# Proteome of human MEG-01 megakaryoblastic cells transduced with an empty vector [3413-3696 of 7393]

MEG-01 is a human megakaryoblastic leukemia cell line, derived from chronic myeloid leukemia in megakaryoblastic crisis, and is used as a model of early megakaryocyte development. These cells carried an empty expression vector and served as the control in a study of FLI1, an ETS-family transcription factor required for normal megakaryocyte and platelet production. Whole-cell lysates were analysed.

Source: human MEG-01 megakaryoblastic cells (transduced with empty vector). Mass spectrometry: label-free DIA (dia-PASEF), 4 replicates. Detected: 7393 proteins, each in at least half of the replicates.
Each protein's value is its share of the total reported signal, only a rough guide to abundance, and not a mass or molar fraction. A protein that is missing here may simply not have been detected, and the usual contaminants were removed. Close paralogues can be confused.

| Symbol | Accession | Protein | Abundance (ppm) |
| --- | --- | --- | --- |
| GLTP | Q9NZD2 | Glycolipid transfer protein | 37 |
| HMG20A | Q9NP66 | High mobility group protein 20A | 37 |
| PHPT1 | Q9NRX4 | 14 kDa phosphohistidine phosphatase | 37 |
| DLGAP5 | Q15398 | Disks large-associated protein 5 | 37 |
| SGMS1 | Q86VZ5 | Phosphatidylcholine:ceramide cholinephosphotransferase 1 | 37 |
| RBM19 | Q9Y4C8 | Probable RNA-binding protein 19 | 37 |
| DHODH | Q02127 | Dihydroorotate dehydrogenase (quinone), mitochondrial | 37 |
| ZMIZ1 | Q9ULJ6 | Zinc finger MIZ domain-containing protein 1 | 37 |
| FOXK2 | Q01167 | Forkhead box protein K2 | 37 |
| IRF2BPL | Q9H1B7 | Probable E3 ubiquitin-protein ligase IRF2BPL | 37 |
| SMYD5 | Q6GMV2 | Protein-lysine N-trimethyltransferase SMYD5 | 37 |
| WASHC3 | Q9Y3C0 | WASH complex subunit 3 | 37 |
| STK38 | Q15208 | Serine/threonine-protein kinase 38 | 37 |
| MLLT11 | Q13015 | Protein AF1q | 37 |
| UTP11 | Q9Y3A2 | Probable U3 small nucleolar RNA-associated protein 11 | 37 |
| PLOD1 | Q02809 | Procollagen-lysine,2-oxoglutarate 5-dioxygenase 1 | 37 |
| RNASEH2B | Q5TBB1 | Ribonuclease H2 subunit B | 37 |
| FDXR | P22570 | NADPH:adrenodoxin oxidoreductase, mitochondrial | 37 |
| CDH2 | P19022 | Cadherin-2 | 37 |
| ZC3H14 | Q6PJT7 | Zinc finger CCCH domain-containing protein 14 | 37 |
| NFRKB | Q6P4R8 | Nuclear factor related to kappa-B-binding protein | 37 |
| POLR2G | P62487 | DNA-directed RNA polymerase II subunit RPB7 | 37 |
| MORC2 | Q9Y6X9 | ATPase MORC2 | 37 |
| MTMR6 | Q9Y217 | Phosphatidylinositol-3,5-bisphosphate 3-phosphatase MTMR6 | 37 |
| LENG8 | Q96PV6 | Leukocyte receptor cluster member 8 | 37 |
| ERCC3 | P19447 | General transcription and DNA repair factor IIH helicase/translocase subunit XPB | 37 |
| SNX12 | Q9UMY4 | Sorting nexin-12 | 37 |
| VPS13D | Q5THJ4 | Intermembrane lipid transfer protein VPS13D | 37 |
| KSR1 | Q8IVT5 | Kinase suppressor of Ras 1 | 37 |
| VCPIP1 | Q96JH7 | Deubiquitinating protein VCPIP1 | 37 |
| ANKRD27 | Q96NW4 | Ankyrin repeat domain-containing protein 27 | 36 |
| PHKB | Q93100 | Phosphorylase b kinase regulatory subunit beta | 36 |
| GAK | O14976 | Cyclin-G-associated kinase | 36 |
| SEC62 | Q99442 | Translocation protein SEC62 | 36 |
| MKRN2 | Q9H000 | E3 ubiquitin-protein ligase makorin-2 | 36 |
| CPSF4 | O95639 | Cleavage and polyadenylation specificity factor subunit 4 | 36 |
| HS2ST1 | Q7LGA3 | Heparan sulfate 2-O-sulfotransferase 1 | 36 |
| CNOT9 | Q92600 | CCR4-NOT transcription complex subunit 9 | 36 |
| DDX41 | Q9UJV9 | Probable ATP-dependent RNA helicase DDX41 | 36 |
| SATB1 | Q01826 | DNA-binding protein SATB1 | 36 |
| ARHGAP26 | Q9UNA1 | Rho GTPase-activating protein 26 | 36 |
| GMIP | Q9P107 | GEM-interacting protein | 36 |
| MEF2C | Q06413 | Myocyte-specific enhancer factor 2C | 36 |
| RIPK1 | Q13546 | Receptor-interacting serine/threonine-protein kinase 1 | 36 |
| ANKHD1 | Q8IWZ3 | Ankyrin repeat and KH domain-containing protein 1 | 36 |
| MPHOSPH6 | Q99547 | M-phase phosphoprotein 6 | 36 |
| ESF1 | Q9H501 | ESF1 homolog | 36 |
| AGL | P35573 | Glycogen debranching enzyme | 36 |
| ETFDH | Q16134 | Electron transfer flavoprotein-ubiquinone oxidoreductase, mitochondrial | 36 |
| ENDOG | Q14249 | Endonuclease G, mitochondrial | 36 |
| CEP85 | Q6P2H3 | Centrosomal protein of 85 kDa | 36 |
| POLR3F | Q9H1D9 | DNA-directed RNA polymerase III subunit RPC6 | 36 |
| NFS1 | Q9Y697 | Cysteine desulfurase | 36 |
| TACC1 | O75410 | Transforming acidic coiled-coil-containing protein 1 | 36 |
| PNKP | Q96T60 | Bifunctional polynucleotide phosphatase/kinase | 36 |
| RBM6 | P78332 | RNA-binding protein 6 | 36 |
| BAG3 | O95817 | BAG family molecular chaperone regulator 3 | 36 |
| CHP1 | Q99653 | Calcineurin B homologous protein 1 | 36 |
| CRLF3 | Q8IUI8 | Cytokine receptor-like factor 3 | 36 |
| ANKZF1 | Q9H8Y5 | tRNA endonuclease ANKZF1 | 36 |
| MT2A/MT1E/MT1G/… | P02795 | Metallothionein-2 | 36 |
| FXR2 | P51116 | RNA-binding protein FXR2 | 36 |
| DYNC1LI2 | O43237 | Cytoplasmic dynein 1 light intermediate chain 2 | 36 |
| MED25 | Q71SY5 | Mediator of RNA polymerase II transcription subunit 25 | 36 |
| PAK1 | Q13153 | Serine/threonine-protein kinase PAK 1 | 36 |
| AURKA | O14965 | Aurora kinase A | 36 |
| DDX19B | Q9UMR2 | ATP-dependent RNA helicase DDX19B | 36 |
| GNL3L | Q9NVN8 | Guanine nucleotide-binding protein-like 3-like protein | 36 |
| KATNA1 | O75449 | Katanin p60 ATPase-containing subunit A1 | 36 |
| CD320 | Q9NPF0 | CD320 antigen | 36 |
| GRPEL2 | Q8TAA5 | GrpE protein homolog 2, mitochondrial | 36 |
| TMEM161A | Q9NX61 | Transmembrane protein 161A | 36 |
| USP28 | Q96RU2 | Ubiquitin carboxyl-terminal hydrolase 28 | 36 |
| FUNDC2 | Q9BWH2 | FUN14 domain-containing protein 2 | 36 |
| SEC24A | O95486 | Protein transport protein Sec24A | 36 |
| COA6 | Q5JTJ3 | Cytochrome c oxidase assembly factor 6 homolog | 36 |
| TLE3 | Q04726 | Transducin-like enhancer protein 3 | 36 |
| BUD23 | O43709 | 18S rRNA (guanine-N(7))-methyltransferase | 36 |
| AK1 | P00568 | Adenylate kinase isoenzyme 1 | 36 |
| SSBP3 | Q9BWW4 | Single-stranded DNA-binding protein 3 | 36 |
| ATXN7L3B | Q96GX2 | Ataxin-7-like protein 3B | 36 |
| GPATCH4 | Q5T3I0 | G patch domain-containing protein 4 | 36 |
| MT-CYB | P00156 | Cytochrome b | 36 |
| MYO1D | O94832 | Unconventional myosin-Id | 36 |
| DTL | Q9NZJ0 | Denticleless protein homolog | 36 |
| INPPL1 | O15357 | Phosphatidylinositol 3,4,5-trisphosphate 5-phosphatase 2 | 36 |
| SCAMP1 | O15126 | Secretory carrier-associated membrane protein 1 | 36 |
| POP4 | O95707 | Ribonuclease P protein subunit p29 | 35 |
| MIEN1 | Q9BRT3 | Migration and invasion enhancer 1 | 35 |
| LIN7C | Q9NUP9 | Protein lin-7 homolog C | 35 |
| NFYC | Q13952 | Nuclear transcription factor Y subunit gamma | 35 |
| TRAM1 | Q15629 | Translocating chain-associated membrane protein 1 | 35 |
| FAM83D | Q9H4H8 | Protein FAM83D | 35 |
| UBE2Q1 | Q7Z7E8 | Ubiquitin-conjugating enzyme E2 Q1 | 35 |
| DHX29 | Q7Z478 | ATP-dependent RNA helicase DHX29 | 35 |
| GATB | O75879 | Glutamyl-tRNA(Gln) amidotransferase subunit B, mitochondrial | 35 |
| NUDT16 | Q96DE0 | U8 snoRNA-decapping enzyme | 35 |
| DHX37 | Q8IY37 | Probable ATP-dependent RNA helicase DHX37 | 35 |
| LEMD3 | Q9Y2U8 | Inner nuclear membrane protein Man1 | 35 |
| MSH3 | P20585 | DNA mismatch repair protein Msh3 | 35 |
| BUD13 | Q9BRD0 | BUD13 homolog | 35 |
| PPOX | P50336 | Protoporphyrinogen oxidase | 35 |
| TRMT11 | Q7Z4G4 | tRNA (guanine(10)-N(2))-methyltransferase TRMT11 | 35 |
| ZNF512 | Q96ME7 | Zinc finger protein 512 | 35 |
| GBF1 | Q92538 | Golgi-specific brefeldin A-resistance guanine nucleotide exchange factor 1 | 35 |
| ENAH | Q8N8S7 | Protein enabled homolog | 35 |
| RAB9A | P51151 | Ras-related protein Rab-9A | 35 |
| ARFIP1 | P53367 | Arfaptin-1 | 35 |
| RNF2 | Q99496 | E3 ubiquitin-protein ligase RING2 | 35 |
| ACSS1 | Q9NUB1 | Acetyl-coenzyme A synthetase 2-like, mitochondrial | 35 |
| ZMYND8 | Q9ULU4 | MYND-type zinc finger-containing chromatin reader ZMYND8 | 35 |
| CMC2 | Q9NRP2 | COX assembly mitochondrial protein 2 homolog | 35 |
| ATR | Q13535 | Serine/threonine-protein kinase ATR | 35 |
| TXLNG | Q9NUQ3 | Gamma-taxilin | 35 |
| RWDD4 | Q6NW29 | RWD domain-containing protein 4 | 35 |
| COG3 | Q96JB2 | Conserved oligomeric Golgi complex subunit 3 | 35 |
| PRKRA | O75569 | Interferon-inducible double-stranded RNA-dependent protein kinase activator A | 35 |
| AMFR | Q9UKV5 | E3 ubiquitin-protein ligase AMFR | 35 |
| KTI12 | Q96EK9 | Protein KTI12 homolog | 35 |
| CERT1 | Q9Y5P4 | Ceramide transfer protein | 35 |
| PPP4R3B/PPP4R3A | Q5MIZ7 | Serine/threonine-protein phosphatase 4 regulatory subunit 3B | 35 |
| ALKBH5 | Q6P6C2 | RNA demethylase ALKBH5 | 35 |
| PDCL3 | Q9H2J4 | Phosducin-like protein 3 | 35 |
| PRKD2 | Q9BZL6 | Serine/threonine-protein kinase D2 | 35 |
| NPC2 | P61916 | NPC intracellular cholesterol transporter 2 | 35 |
| WDR89 | Q96FK6 | WD repeat-containing protein 89 | 35 |
| VPS8 | Q8N3P4 | Vacuolar protein sorting-associated protein 8 homolog | 35 |
| MTMR3 | Q13615 | Phosphatidylinositol-3,5-bisphosphate 3-phosphatase MTMR3 | 34 |
| TASOR | Q9UK61 | Protein TASOR | 34 |
| WDFY1 | Q8IWB7 | WD repeat and FYVE domain-containing protein 1 | 34 |
| ARHGAP18 | Q8N392 | Rho GTPase-activating protein 18 | 34 |
| KIF4A | O95239 | Chromosome-associated kinesin KIF4A | 34 |
| GTPBP10 | A4D1E9 | GTP-binding protein 10 | 34 |
| RPP25 | Q9BUL9 | Ribonuclease P protein subunit p25 | 34 |
| WRN | Q14191 | Bifunctional 3'-5' exonuclease/ATP-dependent helicase WRN | 34 |
| COQ5 | Q5HYK3 | 2-methoxy-6-polyprenyl-1,4-benzoquinol methylase, mitochondrial | 34 |
| HIGD2A | Q9BW72 | HIG1 domain family member 2A, mitochondrial | 34 |
| MAP1B | P46821 | Microtubule-associated protein 1B | 34 |
| ANAPC5 | Q9UJX4 | Anaphase-promoting complex subunit 5 | 34 |
| CRTAP | O75718 | Cartilage-associated protein | 34 |
| PIGG | Q5H8A4 | GPI ethanolamine phosphate transferase 2, catalytic subunit | 34 |
| BNIP2 | Q12982 | BCL2/adenovirus E1B 19 kDa protein-interacting protein 2 | 34 |
| CTPS2 | Q9NRF8 | CTP synthase 2 | 34 |
| SAMD9 | Q5K651 | Sterile alpha motif domain-containing protein 9 | 34 |
| YIPF4 | Q9BSR8 | Protein YIPF4 | 34 |
| RP2 | O75695 | Protein XRP2 | 34 |
| NSUN4 | Q96CB9 | 5-cytosine rRNA methyltransferase NSUN4 | 34 |
| SLC25A30 | Q5SVS4 | Kidney mitochondrial carrier protein 1 | 34 |
| SCARB2 | Q14108 | Lysosome membrane protein 2 | 34 |
| SUN2 | Q9UH99 | SUN domain-containing protein 2 | 34 |
| GRB10 | Q13322 | Growth factor receptor-bound protein 10 | 34 |
| ZNHIT2 | Q9UHR6 | Zinc finger HIT domain-containing protein 2 | 34 |
| TRIT1 | Q9H3H1 | tRNA dimethylallyltransferase | 34 |
| POGZ | Q7Z3K3 | Pogo transposable element with ZNF domain | 34 |
| PTPRU | Q92729 | Receptor-type tyrosine-protein phosphatase U | 34 |
| ANXA6 | P08133 | Annexin A6 | 34 |
| POLE3 | Q9NRF9 | DNA polymerase epsilon subunit 3 | 34 |
| FGD3 | Q5JSP0 | FYVE, RhoGEF and PH domain-containing protein 3 | 34 |
| EMC10 | Q5UCC4 | ER membrane protein complex subunit 10 | 34 |
| STAU2 | Q9NUL3 | Double-stranded RNA-binding protein Staufen homolog 2 | 34 |
| ZFC3H1 | O60293 | Zinc finger C3H1 domain-containing protein | 34 |
| ALG1 | Q9BT22 | Chitobiosyldiphosphodolichol beta-mannosyltransferase | 34 |
| LUZP1 | Q86V48 | Leucine zipper protein 1 | 34 |
| CBR4 | Q8N4T8 | 3-oxoacyl-[acyl-carrier-protein] reductase | 34 |
| MAVS | Q7Z434 | Mitochondrial antiviral-signaling protein | 34 |
| FAM210A | Q96ND0 | Protein FAM210A | 34 |
| WAC | Q9BTA9 | WW domain-containing adapter protein with coiled-coil | 34 |
| TRAPPC4 | Q9Y296 | Trafficking protein particle complex subunit 4 | 34 |
| POLR3G | O15318 | DNA-directed RNA polymerase III subunit RPC7 | 34 |
| MAEA | Q7L5Y9 | E3 ubiquitin-protein transferase MAEA | 34 |
| FDX1 | P10109 | Adrenodoxin, mitochondrial | 34 |
| SURF2 | Q15527 | Surfeit locus protein 2 | 34 |
| SKA3 | Q8IX90 | Spindle and kinetochore-associated protein 3 | 34 |
| BIRC5 | O15392 | Baculoviral IAP repeat-containing protein 5 | 34 |
| CCDC59 | Q9P031 | Thyroid transcription factor 1-associated protein 26 | 34 |
| ITSN2 | Q9NZM3 | Intersectin-2 | 34 |
| ABT1 | Q9ULW3 | Activator of basal transcription 1 | 34 |
| BAIAP2 | Q9UQB8 | BAR/IMD domain-containing adapter protein 2 | 34 |
| PRKCQ | Q04759 | Protein kinase C theta type | 34 |
| EXOC7 | Q9UPT5 | Exocyst complex component 7 | 34 |
| RNF113A | O15541 | E3 ubiquitin-protein ligase RNF113A | 34 |
| FAM193A | P78312 | Protein FAM193A | 34 |
| TBC1D23 | Q9NUY8 | TBC1 domain family member 23 | 34 |
| NHEJ1 | Q9H9Q4 | Non-homologous end-joining factor 1 | 34 |
| PTTG1 | O95997 | Securin | 34 |
| PLEKHF2 | Q9H8W4 | Pleckstrin homology domain-containing family F member 2 | 34 |
| RLIG1 | Q8N999 | RNA ligase 1 | 34 |
| ERBIN | Q96RT1 | Erbin | 34 |
| HTT | P42858 | Huntingtin | 34 |
| LRRC8D | Q7L1W4 | Volume-regulated anion channel subunit LRRC8D | 34 |
| GPATCH11 | Q8N954 | G patch domain-containing protein 11 | 34 |
| AGO3 | Q9H9G7 | Protein argonaute-3 | 34 |
| MVK | Q03426 | Mevalonate kinase | 34 |
| ISL2 | Q96A47 | Insulin gene enhancer protein ISL-2 | 34 |
| MTMR2 | Q13614 | Phosphatidylinositol-3,5-bisphosphate 3-phosphatase MTMR2 | 34 |
| ELP1 | O95163 | Elongator complex protein 1 | 34 |
| FMNL1 | O95466 | Formin-like protein 1 | 34 |
| DOCK11 | Q5JSL3 | Dedicator of cytokinesis protein 11 | 33 |
| MZT2B/MZT2A | Q6NZ67 | Mitotic-spindle organizing protein 2B | 33 |
| CHD3 | Q12873 | Chromodomain-helicase-DNA-binding protein 3 | 33 |
| NUDT8 | Q8WV74 | Mitochondrial coenzyme A diphosphatase NUDT8 | 33 |
| C1D | Q13901 | Nuclear nucleic acid-binding protein C1D | 33 |
| LRRC57 | Q8N9N7 | Leucine-rich repeat-containing protein 57 | 33 |
| TTC7B | Q86TV6 | Tetratricopeptide repeat protein 7B | 33 |
| PHF23 | Q9BUL5 | PHD finger protein 23 | 33 |
| C1orf50 | Q9BV19 | Uncharacterized protein C1orf50 | 33 |
| STX4 | Q12846 | Syntaxin-4 | 33 |
| ARIH1 | Q9Y4X5 | E3 ubiquitin-protein ligase ARIH1 | 33 |
| CHMP5 | Q9NZZ3 | Charged multivesicular body protein 5 | 33 |
| EMC6 | Q9BV81 | ER membrane protein complex subunit 6 | 33 |
| FAM32A | Q9Y421 | Protein FAM32A | 33 |
| MIDEAS | Q6PJG2 | Mitotic deacetylase-associated SANT domain protein | 33 |
| PRRC2B | Q5JSZ5 | Protein PRRC2B | 33 |
| TESC | Q96BS2 | Calcineurin B homologous protein 3 | 33 |
| CDYL | Q9Y232 | Chromodomain Y-like protein | 33 |
| GCSH | P23434 | Glycine cleavage system H protein, mitochondrial | 33 |
| NDRG1 | Q92597 | Protein NDRG1 | 33 |
| POLR3K | Q9Y2Y1 | DNA-directed RNA polymerase III subunit RPC10 | 33 |
| EXOC8 | Q8IYI6 | Exocyst complex component 8 | 33 |
| GEMIN7 | Q9H840 | Gem-associated protein 7 | 33 |
| AUH | Q13825 | Methylglutaconyl-CoA hydratase, mitochondrial | 33 |
| PLA2G4A | P47712 | Cytosolic phospholipase A2 | 33 |
| RABEPK | Q7Z6M1 | Rab9 effector protein with kelch motifs | 33 |
| RUNX1 | Q01196 | Runt-related transcription factor 1 | 33 |
| MAP2K3 | P46734 | Dual specificity mitogen-activated protein kinase kinase 3 | 33 |
| DUSP12 | Q9UNI6 | Dual specificity protein phosphatase 12 | 33 |
| SIL1 | Q9H173 | Nucleotide exchange factor SIL1 | 33 |
| MVD | P53602 | Diphosphomevalonate decarboxylase | 33 |
| EYA3 | Q99504 | Protein phosphatase EYA3 | 33 |
| DNTTIP1 | Q9H147 | Deoxynucleotidyltransferase terminal-interacting protein 1 | 33 |
| RBM7 | Q9Y580 | RNA-binding protein 7 | 33 |
| DPH1 | Q9BZG8 | 2-(3-amino-3-carboxypropyl)histidine synthase subunit 1 | 33 |
| PPP1R10 | Q96QC0 | Serine/threonine-protein phosphatase 1 regulatory subunit 10 | 33 |
| CRYZL1 | O95825 | Quinone oxidoreductase-like protein 1 | 33 |
| PRMT3 | O60678 | Protein arginine N-methyltransferase 3 | 33 |
| MMGT1 | Q8N4V1 | ER membrane protein complex subunit 5 | 33 |
| ACBD6 | Q9BR61 | Acyl-CoA-binding domain-containing protein 6 | 33 |
| GSK3A | P49840 | Glycogen synthase kinase-3 alpha | 33 |
| GTF2E2 | P29084 | Transcription initiation factor IIE subunit beta | 33 |
| NAA16 | Q6N069 | N-alpha-acetyltransferase 16, NatA auxiliary subunit | 33 |
| FAM3C | Q92520 | Protein FAM3C | 33 |
| MTO1 | Q9Y2Z2 | 5-taurinomethyluridine-[tRNA] synthase subunit MTO1, mitochondrial | 33 |
| INF2 | Q27J81 | Inverted formin-2 | 32 |
| DPP9 | Q86TI2 | Dipeptidyl peptidase 9 | 32 |
| STRN4 | Q9NRL3 | Striatin-4 | 32 |
| MAPK3 | P27361 | Mitogen-activated protein kinase 3 | 32 |
| NOL12 | Q9UGY1 | Nucleolar protein 12 | 32 |
| TIAM1 | Q13009 | Rho guanine nucleotide exchange factor TIAM1 | 32 |
| GOSR1 | O95249 | Golgi SNAP receptor complex member 1 | 32 |
| SLC25A20 | O43772 | Mitochondrial carnitine/acylcarnitine carrier protein | 32 |
| PLIN2 | Q99541 | Perilipin-2 | 32 |
| RABIF | P47224 | Guanine nucleotide exchange factor MSS4 | 32 |
| AIDA | Q96BJ3 | Axin interactor, dorsalization-associated protein | 32 |
| CBX4 | O00257 | E3 SUMO-protein ligase CBX4 | 32 |
| SKA1 | Q96BD8 | SKA complex subunit 1 | 32 |
| HDGFL3 | Q9Y3E1 | Hepatoma-derived growth factor-related protein 3 | 32 |
| TPP1 | O14773 | Tripeptidyl-peptidase 1 | 32 |
| PANK4 | Q9NVE7 | 4'-phosphopantetheine phosphatase | 32 |
| GOLPH3 | Q9H4A6 | Golgi phosphoprotein 3 | 32 |
| FRYL | O94915 | Protein furry homolog-like | 32 |
| DHX8 | Q14562 | ATP-dependent RNA helicase DHX8 | 32 |
| TRIM21 | P19474 | E3 ubiquitin-protein ligase TRIM21 | 32 |
| FLI1 | Q01543 | Friend leukemia integration 1 transcription factor | 32 |
| SLC39A14 | Q15043 | Metal cation symporter ZIP14 | 32 |
| TMUB1 | Q9BVT8 | Transmembrane and ubiquitin-like domain-containing protein 1 | 32 |
| APOBEC3B | Q9UH17 | DNA dC->dU-editing enzyme APOBEC-3B | 32 |
| CNOT10 | Q9H9A5 | CCR4-NOT transcription complex subunit 10 | 32 |
| SYNJ2BP | P57105 | Synaptojanin-2-binding protein | 32 |
| TBC1D24 | Q9ULP9 | TBC1 domain family member 24 | 32 |
| CCDC106 | Q9BWC9 | Coiled-coil domain-containing protein 106 | 32 |
| DEGS1 | O15121 | Sphingolipid delta(4)-desaturase DES1 | 32 |
| GABARAP | O95166 | Gamma-aminobutyric acid receptor-associated protein | 32 |
| CHCHD1 | Q96BP2 | Small ribosomal subunit protein mS37 | 32 |
| METTL2A | Q96IZ6 | tRNA N(3)-cytidine methyltransferase METTL2A | 32 |
| ISYNA1 | Q9NPH2 | Inositol-3-phosphate synthase 1 | 32 |
| CHAF1B | Q13112 | Chromatin assembly factor 1 subunit B | 32 |
| POLR3E | Q9NVU0 | DNA-directed RNA polymerase III subunit RPC5 | 32 |
| NAT14 | Q8WUY8 | Probable N-acetyltransferase 14 | 32 |
| CDIPT | O14735 | CDP-diacylglycerol--inositol 3-phosphatidyltransferase | 32 |
| SHOC2 | Q9UQ13 | Leucine-rich repeat protein SHOC-2 | 32 |
| FBXL12 | Q9NXK8 | F-box/LRR-repeat protein 12 | 32 |
| ANKRD17 | O75179 | Ankyrin repeat domain-containing protein 17 | 32 |
| TBC1D13 | Q9NVG8 | TBC1 domain family member 13 | 32 |
| HEXIM1 | O94992 | Protein HEXIM1 | 32 |